# Cotl1 (Coactosin-like protein) in Mus musculus (entries 1 to 287 of 574)

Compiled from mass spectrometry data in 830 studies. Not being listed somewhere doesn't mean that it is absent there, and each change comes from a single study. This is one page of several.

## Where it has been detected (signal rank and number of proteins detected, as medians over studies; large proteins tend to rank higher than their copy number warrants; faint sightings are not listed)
peritoneal macrophages [#11 of 6800 (1 study)]
cultured microglia [#19 of 7000 (1 study)]
splenic red pulp macrophages [#29 of 6400 (1 study)]
forearm bone [#29 of 6400 (1 study)]
alveolar macrophages [#23 of 4000 (1 study)]
spinal cord macrophages [#40 of 8400 (1 study)]
pelvis [#36 of 6100 (1 study)]
calvaria [#36 of 4600 (1 study)]
naive CD4+ T cells [#32 of 3500 (4 studies, 24 to 120)]
peritoneal exudate cells [#45 of 4700 (1 study)]
naive CD8+ T cells [#46 of 4700 (2 studies, 44 to 48)]
γδT17 cells [#54 of 6100 (1 study)]
spleen T cells [#40 of 3300 (1 study)]
splenic CD4+ T cells [#32 of 1700 (1 study)]
microglia [#60 of 5600 (10 studies, middle half 27 to 82)]
splenic marginal zone B cells [#69 of 4900 (1 study)]
marginal zone B cells [#70 of 4900 (1 study)]
CD4+ T cells [#81 of 6100 (9 studies, middle half 55 to 290)]
gonadal white adipocytes [#92 of 7600 (1 study)]
activated splenocytes [#78 of 5000 (1 study)]
J774A.1 cells [#86 of 5900 (1 study)]
natural killer cells [#76 of 4600 (2 studies)]
bone marrow-derived dendritic cells [#60 of 2900 (2 studies, 52 to 69)]
bone marrow-derived macrophages (Mus musculus with Mycobacterium avium) [#53 of 2100 (1 study)]
Hoxb8-derived neutrophils [#73 of 3900 (1 study)]
spleen [#92 of 6100 (13 studies, middle half 56 to 190)]
macrophages [#88 of 5500 (2 studies, 58 to 120)]
peritoneal mast cells [#84 of 4700 (1 study)]
mast cells [#100 of 6600 (1 study)]
bone marrow neutrophils [#76 of 3700 (4 studies, 15 to 140)]
T cells [#88 of 5100 (4 studies, 41 to 210)]
lens fiber cells [#71 of 2300 (1 study)]
B cells [#120 of 6000 (3 studies, 71 to 900)]
bone marrow-derived dendritic cells (Mus musculus with Murine coronavirus) [#76 of 2600 (1 study)]
activated CD4+ T cells [#100 of 4600 (2 studies, 77 to 130)]
lens [#86 of 3100 (2 studies, 71 to 100)]
MutuDC cells [#130 of 6400 (1 study)]
pancreatic ductal adenocarcinoma xenograft (Homo sapiens with Mus musculus) [#84 of 2800 (1 study)]
midbrain [#120 of 5100 (1 study)]
spleen B cells [#130 of 5900 (2 studies, 120 to 140)]
monocytic MDSCs [#75 of 1900 (1 study)]
liver sinusoidal endothelial cells [#140 of 6500 (1 study)]
bone marrow monocytes [#110 of 4100 (1 study)]
Hoxb8-derived macrophages [#130 of 5100 (2 studies, 81 to 170)]
blood myeloid cells [#140 of 6000 (1 study)]
kidney glomerulus [#170 of 8800 (1 study)]
blood basophils [#110 of 3700 (1 study)]
BMA3.1A7 cells [#150 of 5500 (1 study)]
activated B cells [#180 of 7800 (2 studies, 150 to 220)]
lung neutrophils [#140 of 4000 (2 studies, 100 to 170)]
preosteoclasts [#160 of 5600 (1 study)]
bone marrow-derived macrophages [#130 of 3600 (13 studies, middle half 50 to 190)]
bone marrow [#120 of 2600 (5 studies, 44 to 170)]
femur [#140 of 3700 (2 studies, 39 to 250)]
CD8+ T cells [#200 of 6500 (15 studies, middle half 160 to 300)]
embryonic cerebral cortex [#210 of 6200 (2 studies, 100 to 320)]
immortalized macrophages [#160 of 3400 (2 studies, 120 to 200)]
bone marrow inflammatory monocytes [#230 of 6700 (1 study)]
leukemia stem cells [#220 of 6100 (2 studies, 120 to 330)]
AML cells [#220 of 5600 (1 study)]
kidney tubules [#230 of 6100 (2 studies, 220 to 240)]
abscess interface (Mus musculus with Staphylococcus aureus) [#140 of 2200 (1 study)]
primary neurons [#230 of 5000 (2 studies, 170 to 280)]
induced regulatory T cells [#200 of 3800 (1 study)]
cortical GFP-negative cells [#200 of 3900 (2 studies, 190 to 220)]
inhibitory forebrain neurons [#200 of 3800 (1 study)]
glomeruli [#330 of 9700 (1 study)]
thymus [#300 of 7800 (3 studies, 190 to 370)]
pancreatic cancer organoids [#260 of 5100 (1 study)]
intestine [#290 of 6000 (4 studies, 240 to 1100)]
olfactory bulb [#240 of 3600 (3 studies, 190 to 260)]
cultured hippocampal neurons [#290 of 4400 (1 study)]
T-cell blasts [#280 of 4100 (1 study)]
cortical astrocytes [#270 of 3900 (2 studies, 180 to 370)]
stomach [#390 of 7700 (3 studies, 340 to 630)]
visceral adipose tissue [#360 of 6300 (2 studies, 340 to 380)]
fetal liver HSPCs [#280 of 3800 (1 study)]
liver-recruited macrophages [#320 of 4600 (1 study)]
neural retina [#370 of 6200 (2 studies, 300 to 440)]
BV-2 cells [#360 of 6000 (5 studies, 87 to 1400)]
subcutaneous white adipose tissue [#370 of 6100 (3 studies, 340 to 590)]
neocortex [#340 of 5100 (1 study)]
suprachiasmatic nucleus [#190 of 1500 (1 study)]
sublingual gland [#300 of 3900 (1 study)]
liver endothelial cells [#310 of 4100 (1 study)]
cytotoxic T cells [#400 of 6600 (5 studies, 310 to 440)]
peripheral nerve [#270 of 2900 (1 study)]
activated T cells [#240 of 2300 (1 study)]
lung adenocarcinoma cells [#370 of 5500 (1 study)]
hypothalamus [#320 of 3900 (9 studies, middle half 250 to 430)]
immortalized bone marrow-derived macrophages [#340 of 4400 (5 studies, 100 to 1300)]
cerebellum [#310 of 3500 (12 studies, middle half 280 to 450)]
frontal cortex [#340 of 4200 (3 studies, 330 to 1300)]
IMG microglial cells [#460 of 7700 (2 studies, 210 to 720)]
small intestine [#410 of 6000 (2 studies, 220 to 590)]
blood progenitor cells [#480 of 8300 (1 study)]
kidney abscess (Mus musculus with Staphylococcus aureus) [#240 of 2100 (1 study)]
glomerulus [#350 of 4200 (5 studies, 250 to 640)]
Hoxb8 progenitor cells [#390 of 4800 (1 study)]
hematopoietic progenitor cells [#460 of 6600 (1 study)]
dentate gyrus granule cell layer [#350 of 3700 (1 study)]
renal proximal tubule cells [#260 of 2000 (1 study)]
cornea [#180 of 1000 (2 studies, 140 to 230)]
cortico-hippocampal neurons [#360 of 3800 (1 study)]
cortical neurons [#410 of 4900 (9 studies, middle half 330 to 670)]
cochlea [#210 of 1300 (1 study)]
preMegE bone marrow progenitors [#390 of 4200 (1 study)]
nucleus pulposus [#390 of 4300 (1 study)]
cortex [#350 of 3400 (4 studies, 130 to 650)]
sciatic nerve [#450 of 5500 (6 studies, 300 to 1200)]
epididymal white adipose tissue [#440 of 4800 (5 studies, 230 to 830)]
kidney (Mus musculus with Mouse kidney parvovirus) [#290 of 2100 (1 study)]
dorsal root ganglion macrophages [#270 of 1900 (1 study)]
hippocampal CA pyramidal cell layer [#390 of 3800 (1 study)]
saliva [#330 of 2700 (1 study)]
kidney [#450 of 4800 (28 studies, middle half 330 to 540)]
neuroblastoma tumor [#590 of 8200 (2 studies, 400 to 780)]
neural progenitor cells [#450 of 4600 (2 studies, 440 to 450)]
forebrain excitatory neurons [#460 of 4700 (1 study)]
pre-B cells [#370 of 3000 (2 studies, 130 to 620)]
pancreatic islets [#520 of 5700 (6 studies, 270 to 920)]
cortical cultures [#460 of 4200 (1 study)]
subcutaneous adipose tissue [#560 of 6200 (2 studies, 270 to 850)]
circle of Willis [#450 of 4000 (1 study)]
hippocampus [#460 of 4100 (48 studies, middle half 320 to 580)]
iKras PDAC cells [#520 of 5100 (1 study)]
Hoxb8-FL cells [#370 of 2600 (1 study)]
pancreatic epithelial cells [#530 of 5400 (1 study)]
hippocampal neurons [#630 of 7300 (2 studies, 200 to 1100)]
large intestine [#630 of 7300 (1 study)]
colon (Mus musculus with Citrobacter rodentium) [#510 of 4700 (1 study)]
cancer-associated fibroblasts [#560 of 5500 (1 study)]
gastric epithelial cells [#500 of 4400 (1 study)]
trachea [#270 of 1300 (1 study)]
N9 microglia [#610 of 6300 (1 study)]
RAW264.7 cells [#540 of 4900 (5 studies, 54 to 650)]
neural stem cells [#470 of 3600 (4 studies, 250 to 1600)]
brain [#520 of 4400 (47 studies, middle half 360 to 700)]
somites [#680 of 7500 (1 study)]
distal colon [#610 of 6000 (1 study)]
cortical cultures (Mus musculus with Human alphaherpesvirus 1) [#510 of 4100 (1 study)]
anterior presomitic mesoderm [#690 of 7500 (1 study)]
lung [#570 of 5000 (21 studies, middle half 300 to 800)]
paw skin [#670 of 6900 (2 studies, 480 to 860)]
proximal colon [#620 of 5900 (1 study)]
brainstem [#570 of 5000 (2 studies, 520 to 620)]
cornea (Mus musculus with Homo sapiens) [#230 of 830 (1 study)]
ventral mesencephalon [#310 of 1500 (1 study)]
striatum [#560 of 4700 (11 studies, middle half 400 to 820)]
orthotopic ovarian tumor [#250 of 930 (1 study)]
synovial fluid [#370 of 2000 (1 study)]
cecum [#540 of 4200 (1 study)]
small intestine epithelium [#550 of 4200 (2 studies, 470 to 630)]
podocytes [#630 of 5500 (2 studies, 240 to 1000)]
osteoclasts [#500 of 3400 (1 study)]
dorsal root ganglion [#770 of 7900 (3 studies, 760 to 1800)]
thalamus [#630 of 5200 (2 studies, 450 to 810)]
bone marrow myeloid cells [#150 of 300 (1 study)]
lineage-negative bone marrow cells [#570 of 4000 (1 study)]
lymph node T cells [#760 of 7000 (1 study)]
posterior presomitic mesoderm [#790 of 7400 (1 study)]
astrocytes [#760 of 6800 (2 studies, 440 to 1100)]
intestinal organoids [#620 of 4600 (3 studies, 370 to 630)]
ovary [#780 of 6900 (2 studies, 660 to 910)]
bone marrow pro/pre-B cells [#610 of 4200 (1 study)]
ileum (Mus musculus with Schistosoma mansoni) [#310 of 1100 (1 study)]
jejunum [#650 of 4500 (4 studies, 320 to 1100)]
gonadal adipose tissue [#770 of 6400 (1 study)]
hepatocellular carcinoma tumor [#320 of 1100 (1 study)]
medial forebrain bundle [#370 of 1500 (1 study)]
cardiac outflow tract [#780 of 6200 (1 study)]
kidney cortex [#410 of 1700 (2 studies, 400 to 420)]
bone marrow stromal cells [#280 of 800 (1 study)]
medial prefrontal cortex [#490 of 2400 (1 study)]
bronchoalveolar lavage fluid [#320 of 1100 (3 studies, 210 to 350)]
tear fluid [#360 of 1300 (2 studies, 340 to 380)]
tail tendon [#480 of 2300 (1 study)]
lung tumor [#700 of 5000 (2 studies, 330 to 1100)]
cerebral cortex [#680 of 4500 (15 studies, middle half 560 to 950)]
colon [#590 of 3400 (11 studies, middle half 470 to 620)]
ventral tegmental area [#580 of 3200 (1 study)]
Paneth cells [#690 of 4600 (1 study)]
spinal cord [#580 of 3300 (6 studies, 240 to 1200)]
B16 cells [#760 of 5600 (1 study)]
ileum [#410 of 1600 (3 studies, 320 to 600)]
brain interstitial fluid [#230 of 510 (1 study)]
preCFU-E bone marrow progenitors [#690 of 4400 (1 study)]
forebrain [#720 of 4700 (2 studies, 440 to 1000)]
cerebrospinal fluid [#460 of 1900 (4 studies, 360 to 620)]
nucleus accumbens [#440 of 1700 (4 studies, 300 to 810)]
Neuro-2a cells [#780 of 5200 (4 studies, 720 to 1900)]
CGR8 cells [#860 of 6000 (1 study)]
retina [#620 of 3000 (16 studies, middle half 430 to 770)]
LSK hematopoietic stem and progenitor cells [#440 of 1500 (1 study)]
motor cortex [#510 of 2100 (1 study)]
Paneth cells (Mus musculus with Salmonella enterica) [#760 of 4600 (1 study)]
calvarial osteoblasts [#790 of 4800 (1 study)]
hematopoietic stem cells [#440 of 1500 (3 studies, 280 to 500)]
AML12 cells [#750 of 4100 (3 studies, 660 to 1100)]
intestinal dendritic cells [#290 of 580 (1 study)]
urine [#300 of 640 (3 studies, 60 to 380)]
colonic mucus [#470 of 1500 (1 study)]
submandibular gland [#760 of 3900 (1 study)]
prostate [#680 of 3100 (2 studies, 330 to 1000)]
colon crypt stem cells [#490 of 1600 (1 study)]
caudate putamen [#480 of 1500 (1 study)]
Hepa 1-6 cells [#1000 of 6100 (2 studies, 360 to 1600)]
hippocampal slice culture [#540 of 1800 (1 study)]
GT1-7 cells [#780 of 3700 (1 study)]
pancreatic beta cells [#680 of 2700 (2 studies, 360 to 1000)]
RIL-175 cells [#580 of 1900 (1 study)]
NSC-34 cells [#1100 of 6300 (1 study)]
cortical neurons (Mus musculus with West Nile virus) [#940 of 4800 (1 study)]
ascites [#520 of 1500 (2 studies, 480 to 550)]
Th2 cells [#1200 of 7200 (2 studies, 470 to 1800)]
prefrontal cortex [#1000 of 5600 (4 studies, 620 to 1500)]
sperm [#890 of 4200 (3 studies, 340 to 1100)]
skin [#700 of 2600 (4 studies, 250 to 1200)]
Ba/F3 cells [#960 of 4900 (3 studies, 410 to 1200)]
spinal cord neural stem cells [#1000 of 5400 (1 study)]
corpus callosum [#1000 of 5100 (2 studies, 710 to 1300)]
adipose tissue [#1100 of 6500 (1 study)]
forepaw [#840 of 3500 (1 study)]
cortical thymic epithelial cells [#790 of 2900 (1 study)]
back skin [#880 of 3600 (1 study)]
head [#1100 of 5800 (1 study)]
aortic arch [#620 of 1700 (1 study)]
embryo head [#1300 of 7400 (1 study)]
dentate gyrus [#940 of 3800 (2 studies, 720 to 1200)]
blood plasma [#580 of 1400 (3 studies, 520 to 820)]
brain endothelial cells [#1000 of 4300 (5 studies, 660 to 1600)]
Th17 cells [#1100 of 4600 (2 studies, 430 to 1700)]
RAW264.7 cells (Mus musculus with Streptococcus suis) [#830 of 2800 (1 study)]
small cell lung cancer cells [#1200 of 5700 (1 study)]
spermatogonia [#1200 of 5900 (2 studies, 1200 to 1300)]
mesangial cells [#940 of 3500 (1 study)]
pancreas [#1300 of 7000 (3 studies, 1100 to 1900)]
dendritic cells [#390 of 560 (1 study)]
alveolar type 2 cells [#1000 of 3700 (1 study)]
liver [#1200 of 5000 (78 studies, middle half 980 to 1500)]
C2C12 myotubes [#1000 of 3700 (4 studies, 110 to 2900)]
MEF cells [#1200 of 5100 (1 study)]
testis [#1300 of 5500 (8 studies, middle half 960 to 1500)]
muscle-tendon junction [#1100 of 3400 (1 study)]
lung tumor-derived cells [#780 of 1800 (1 study)]
colon absorptive progenitor cells [#750 of 1600 (1 study)]
colon tuft cells [#530 of 830 (1 study)]
C2C12 myoblasts [#780 of 1700 (1 study)]
mammary tumor cells [#1000 of 2800 (2 studies, 200 to 1800)]
diaphragm [#1500 of 6100 (1 study)]
intestinal epithelial cells [#1600 of 7300 (1 study)]
reprogrammed hepatocytes [#1200 of 3800 (1 study)]
tenocytes [#1600 of 6200 (1 study)]
Purkinje cells [#1000 of 2600 (1 study)]
rod photoreceptors [#660 of 1100 (1 study)]
granulosa cells [#1200 of 3200 (1 study)]
right atrium [#1600 of 5500 (2 studies, 1200 to 2000)]
KPK cells [#1300 of 3700 (1 study)]
thoracic aorta [#1900 of 7900 (1 study)]
back skin dermis [#940 of 1900 (1 study)]
mixed forebrain culture [#1300 of 3300 (1 study)]
embryonic stem cells [#1600 of 5000 (23 studies, middle half 1100 to 2400)]
colon enterocytes [#850 of 1500 (1 study)]
gonadal white adipose tissue [#710 of 1000 (1 study)]
colon epithelial cells [#1500 of 4700 (5 studies, 1000 to 2400)]
tendon [#1200 of 3000 (2 studies, 840 to 1600)]
cone photoreceptors [#780 of 1100 (1 study)]
lung fibroblasts [#2000 of 7100 (1 study)]
left atrium [#1700 of 5300 (2 studies, 1300 to 2100)]
skeletal muscle [#1400 of 3700 (10 studies, middle half 1200 to 1800)]
NIH-3T3 cells [#1700 of 5300 (6 studies, 660 to 3800)]
heart left ventricle [#1500 of 4200 (5 studies, 800 to 2400)]
MH22a cells [#1900 of 6300 (1 study)]
embryonic fibroblasts [#1800 of 5500 (23 studies, middle half 1300 to 2100)]
C2C12 cells [#1900 of 6100 (2 studies, 1300 to 2400)]
tibialis anterior muscle [#1300 of 3000 (1 study)]
hippocampal graft (Homo sapiens with Mus musculus) [#2100 of 7600 (1 study)]
soleus muscle [#1700 of 4800 (5 studies, 910 to 2800)]
brown adipose tissue [#1800 of 5000 (8 studies, middle half 1500 to 2100)]
muscle [#1500 of 3500 (1 study)]
cortical projection neurons [#980 of 1400 (1 study)]
embryo [#1900 of 5400 (2 studies, 960 to 2900)]
type II pneumocytes [#1100 of 1600 (1 study)]
fibroblasts [#2100 of 6400 (2 studies, 1800 to 2400)]
kidney medullary cells [#1700 of 4200 (1 study)]
ear dermis [#1200 of 2000 (1 study)]
NCU10K cells [#1600 of 3600 (1 study)]